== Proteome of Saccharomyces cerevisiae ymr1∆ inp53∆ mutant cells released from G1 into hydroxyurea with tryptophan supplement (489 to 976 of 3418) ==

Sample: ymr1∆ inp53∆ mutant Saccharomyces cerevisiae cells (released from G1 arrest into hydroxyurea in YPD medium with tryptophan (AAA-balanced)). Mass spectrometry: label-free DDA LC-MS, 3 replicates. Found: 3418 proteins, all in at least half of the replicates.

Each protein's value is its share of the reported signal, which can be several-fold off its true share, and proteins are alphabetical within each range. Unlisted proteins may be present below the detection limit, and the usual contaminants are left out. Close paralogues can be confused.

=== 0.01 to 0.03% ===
AAH1 [P53909]
ABP140 [Q08641]
ACO2 [P39533]
ACP1 [P32463]
ADE1 [P27616]
ADE4 [P04046]
AIM9 [P40053]
AIP1 [P46680]
ALO1 [P54783]
AMD1 [P15274]
APE1 [P14904]
APT1 [P49435]
ARC35 [P53731]
ARG5,6 [Q01217]
ARG7 [Q04728]
ARO10 [Q06408]
ARO7 [P32178]
ARO9 [P38840]
ARP2 [P32381]
ARP3 [P47117]
ASP1 [P38986]
ATP14 [Q12349]
ATP3 [P38077]
ATP7 [P30902]
BBC1 [P47068]
BCY1 [P07278]
BFR2 [Q06631]
BNA1 [P47096]
BRR2 [P32639]
CAF20 [P12962]
CAJ1 [P39101]
CBR1 [P38626]
CCR4 [P31384]
CDC10 [P25342]
CDC12 [P32468]
CDC28 [P00546]
CDC37 [P06101]
CDC39 [P25655]
CHS5 [Q12114]
CIC1 [P38779]
CKA2 [P19454]
CLC1 [P17891]
COX4 [P04037]
COX6 [P00427]
CPR5 [P35176]
CRH1 [P53301]
CRN1 [Q06440]
CRP1 [P38845]
CTR1 [P49573]
CUB1 [Q08977]
CYC1 [P00044]
DBP3 [P20447]
DBP5 [P20449]
DBP9 [Q06218]
DCS1 [Q06151]
DDR48 [P18899]
DEF1 [P35732]
DLD1 [P32891]
DRE2 [P36152]
DSK2 [P48510]
DST1 [P07273]
EBP2 [P36049]
ECM29 [P38737]
EGD1 [Q02642]
EIS1 [Q05050]
EMI2 [Q04409]
EMP47 [P43555]
ENA1 [P13587]
ENP1 [P38333]
ERG1 [P32476]
ERG2 [P32352]
ERG26 [P53199]
ERG27 [Q12452]
ERG3 [P32353]
ERO1 [Q03103]
ERP1 [Q05359]
ERV25 [P54837]
ETT1 [Q08421]
EXO84 [P38261]
FAA1 [P30624]
FAA4 [P47912]
FCY1 [Q12178]
FES1 [P38260]
FPR3 [P38911]
FPR4 [Q06205]
FRE1 [P32791]
FSF1 [Q12029]
FSH1 [P38777]
GAR1 [P28007]
GAS5 [Q08193]
GBP2 [P25555]
GCN20 [P43535]
GCS1 [P35197]
GCY1 [P14065]
GGA2 [P38817]
GGC1 [P38988]
GLC7 [P32598]
GLO3 [P38682]
GPP2 [P40106]
GRE2 [Q12068]
GRE3 [P38715]
GRX1 [P25373]
GRX2 [P17695]
GSF2 [Q04697]
GSH2 [Q08220]
HAS1 [Q03532]
HCH1 [P53834]
HHF1 [P02309]
HHT1 [P61830]
HIS7 [P33734]
HMO1 [Q03973]
HMT1 [P38074]
HNT1 [Q04344]
HOG1 [P32485]
HPT1 [Q04178]
HRI1 [Q05905]
HRP1 [Q99383]
HSM3 [P38348]
HSP82 [P02829]
HTA2 [P04912]
HUG1 [Q6Q5K6]
HXT3 [P32466]
HYR1 [P40581]
IFA38 [P38286]
IKI3 [Q06706]
IMD4 [P50094]
IST2 [P38250]
KAP95 [Q06142]
KGD1 [P20967]
KRE2 [P27809]
KRE33 [P53914]
KTR1 [P27810]
LAP3 [Q01532]
LCB1 [P25045]
LHP1 [P33399]
LSG1 [P53145]
LYS21 [Q12122]
MAP1 [Q01662]
MCK1 [P21965]
MCR1 [P36060]
MDH1 [P17505]
MDH3 [P32419]
MET10 [P39692]
MET22 [P32179]
MET3 [P08536]
MET7 [Q08645]
MIS1 [P09440]
MKT1 [P40850]
MRH1 [Q12117]
MRT4 [P33201]
MRX12 [P47084]
MSC7 [P38694]
MTC1 [P47018]
MTR4 [P47047]
MXR1 [P40029]
MYO2 [P19524]
MYO5 [Q04439]
NAN1 [Q02931]
NAT1 [P12945]
NDE1 [P40215]
NFS1 [P25374]
NFU1 [P32860]
NHP2 [P32495]
NIF3 [P53081]
NOC2 [P39744]
NOG2 [P53742]
NOP10 [Q6Q547]
NOP12 [Q08208]
NOP13 [P53883]
NOP7 [P53261]
NPA3 [P47122]
NSP1 [P14907]
NTF2 [P33331]
NTH1 [P32356]
NUG1 [P40010]
NUP159 [P40477]
NUP2 [P32499]
OAC1 [P32332]
OLE1 [P21147]
OST1 [P41543]
PAN1 [P32521]
PAN5 [P38787]
PBP1 [P53297]
PCM1 [P38628]
PDR16 [P53860]
PDR5 [P33302]
PDX3 [P38075]
PEX25 [Q02969]
PFY1 [P07274]
PGA3 [Q12746]
PHB1 [P40961]
PHO5 [P00635]
PHO8 [P11491]
PHO81 [P17442]
PIM1 [P36775]
PMR1 [P13586]
PMT1 [P33775]
PMT2 [P31382]
PNC1 [P53184]
POB3 [Q04636]
POL5 [P39985]
POM33 [Q12164]
PPX1 [P38698]
PRB1 [P09232]
PRC1 [P00729]
PRE1 [P22141]
PRE2 [P30656]
PRE3 [P38624]
PRE4 [P30657]
PRE5 [P40302]
PRE6 [P40303]
PRE7 [P23724]
PRE8 [P23639]
PRE9 [P23638]
PRP43 [P53131]
PRS3 [P38689]
PRS5 [Q12265]
PRX1 [P34227]
PSE1 [P32337]
PTC2 [P39966]
PUB1 [P32588]
PUF6 [Q04373]
PUP1 [P25043]
PUP3 [P25451]
PUS1 [Q12211]
PUS7 [Q08647]
PUT2 [P07275]
PWP1 [P21304]
QNS1 [P38795]
QRI1 [P43123]
RAD23 [P32628]
RAS2 [P01120]
RBG1 [P39729]
RDI1 [Q12434]
RDL1 [Q12305]
REE1 [P40893]
RFA1 [P22336]
RFA2 [P26754]
RHO1 [P06780]
RIM1 [P32445]
RLP7 [P40693]
RPA49 [Q01080]
RPB8 [P20436]
RPC40 [P07703]
RPL24B [P24000]
RPL31B [P0C2H9]
RPL7B [Q12213]
RPL9A [P05738]
RPN11 [P43588]
RPN12 [P32496]
RPN3 [P40016]
RPN7 [Q06103]
RPT3 [P33298]
RPT4 [P53549]
RRB1 [Q04225]
RRP12 [Q12754]
RRP8 [P38961]
RSP5 [P39940]
RVS161 [P25343]
RVS167 [P39743]
SCW4 [P53334]
SEC16 [P48415]
SEC17 [P32602]
SEC18 [P18759]
SEC28 [P40509]
SEC4 [P07560]
SEC61 [P32915]
SEC7 [P11075]
SFA1 [P32771]
SFH5 [P47008]
SFM1 [Q12314]
SHB17 [P36136]
SHE10 [P53075]
SHP1 [P34223]
SHS1 [Q07657]
SLA2 [P33338]
SLT2 [Q00772]
SMT3 [Q12306]
SNU13 [P39990]
SOD2 [P00447]
SPN1 [Q06505]
SPT16 [P32558]
SPT5 [P27692]
SPT6 [P23615]
SRO9 [P25567]
SRP1 [Q02821]
SRP54 [P20424]
SSB2 [P40150]
SSH1 [P38353]
SSO2 [P39926]
SSS1 [P35179]
STE23 [Q06010]
SVF1 [Q05515]
SXM1 [Q04175]
SYP1 [P25623]
TCB3 [Q03640]
TIF11 [P38912]
TIF6 [Q12522]
TIM44 [Q01852]
TMA108 [P40462]
TMA22 [P47089]
TMA7 [Q3E764]
TOM40 [P23644]
TOP2 [P06786]
TOR1 [P35169]
TPA1 [P40032]
TPD3 [P31383]
TPM2 [P40414]
TPS2 [P31688]
TPS3 [P38426]
TRM1 [P15565]
TRM82 [Q03774]
TRP3 [P00937]
TUB1 [P09733]
TUP1 [P16649]
TY1A-DR2 [Q03964]
TY1A-MR1 [Q04215]
TY3B-I [Q7LHG5]
UBC4 [P15731]
UBP6 [P43593]
URA3 [P03962]
URA6 [P15700]
UTP10 [P42945]
UTP13 [Q05946]
UTP22 [P53254]
UTP9 [P38882]
VAC8 [P39968]
VIP1 [Q06685]
VMA6 [P32366]
VMA8 [P32610]
VTC1 [P40046]
WBP1 [P33767]
YAR1 [P46683]
YBT1 [P32386]
YCF1 [P39109]
YER156C [P40093]
YET3 [Q07451]
YGR054W [P53235]
YIP3 [P53633]
YKE2 [P52553]
YKL033W-A [Q86ZR7]
YKR018C [P36114]
YLR257W [Q06146]
YMR027W [Q04371]
YMR099C [Q03161]
YNL208W [P40159]
YNR021W [P53723]
YOL098C [Q12496]
YPK1 [P12688]
YPR1 [Q12458]
YPR148C [Q06523]
YPT31 [P38555]
YPT52 [P36018]
YRA1 [Q12159]
YTM1 [Q12024]

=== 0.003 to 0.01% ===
AIM17 [P23180]
ALT1 [P52893]
ARC18 [Q05933]
ARC40 [P38328]
ARG3 [P05150]
ATP20 [Q12233]
AYR1 [P40471]
BAR1 [P12630]
BCP1 [Q06338]
BEM2 [P39960]
BRX1 [Q08235]
CAP1 [P28495]
CAP2 [P13517]
CAR2 [P07991]
CBF1 [P17106]
CCS1 [P40202]
CDC11 [P32458]
CDC53 [Q12018]
CMK2 [P22517]
CSR1 [Q06705]
CWH41 [P53008]
CYB5 [P40312]
CYT1 [P07143]
DHH1 [P39517]
DID2 [P69771]
DNM1 [P54861]
DOA1 [P36037]
DPH5 [P32469]
DRS1 [P32892]
DUR1,2 [P32528]
EHT1 [P38295]
EMC1 [P25574]
EMC2 [P47133]
EMW1 [P42842]
END3 [P39013]
ENT3 [P47160]
ERB1 [Q04660]
EUG1 [P32474]
GCV3 [P39726]
GDA1 [P32621]
GDE1 [Q02979]
GSH1 [P32477]
GTT1 [P40582]
HEM15 [P16622]
HEM2 [P05373]
HGH1 [P48362]
HIS5 [P07172]
HMG1 [P12683]
ISW1 [P38144]
KRE6 [P32486]
KRI1 [P42846]
KRR1 [P25586]
LAP2 [Q10740]
LCB2 [P40970]
LEU9 [Q12166]
LHS1 [P36016]
MAK21 [Q12176]
MAP2 [P38174]
MDM38 [Q08179]
MDY2 [Q12285]
MET14 [Q02196]
MLP1 [Q02455]
MNN2 [P38069]
MRD1 [Q06106]
MRI1 [Q06489]
MSS116 [P15424]
NIP7 [Q08962]
NMA111 [P53920]
NMD3 [P38861]
NMT1 [P14743]
NOP4 [P37838]
NUP192 [P47054]
ODC2 [Q99297]
OXP1 [P28273]
PAM1 [P37304]
PDX1 [P16451]
PHB2 [P50085]
PHO13 [P19881]
PHO86 [P46956]
PNO1 [Q99216]
PRO1 [P32264]
PRS4 [P38063]
QCR7 [P00128]
RBG2 [P53295]
RBL2 [P48606]
RET2 [P43621]
RPA34 [P47006]
RPA43 [P46669]
RPB5 [P20434]
RPC19 [P28000]
RPF2 [P36160]
RPL36A [P05745]
RPL40B [P0CH09]
RPN10 [P38886]
RRP3 [P38712]
RSC8 [P43609]
RTG2 [P32608]
SDS22 [P36047]
SEY1 [Q99287]
SFB3 [P38810]
SLA1 [P32790]
SLC1 [P33333]
SNF1 [P06782]
SOL3 [P38858]
SQT1 [P35184]
SST2 [P11972]
STE24 [P47154]
STO1 [P34160]
SUB1 [P54000]
TAF14 [P35189]
TIF4632 [P39936]
TIM13 [P53299]
TIM50 [Q02776]
TMA17 [Q12513]
TMA20 [P89886]
TUM1 [Q08686]
TWF1 [P53250]
UBC1 [P21734]
UBP3 [Q01477]
UGA1 [P17649]
UTP8 [P53276]
VMA7 [P39111]
VPS21 [P36017]
VPS4 [P52917]
VPS74 [Q06385]
YBL036C [P38197]
YCP4 [P25349]
YET1 [P35723]
YFR006W [P43590]
YGL242C [P53066]
YMR074C [Q04773]
YOL057W [Q08225]
YVH1 [Q02256]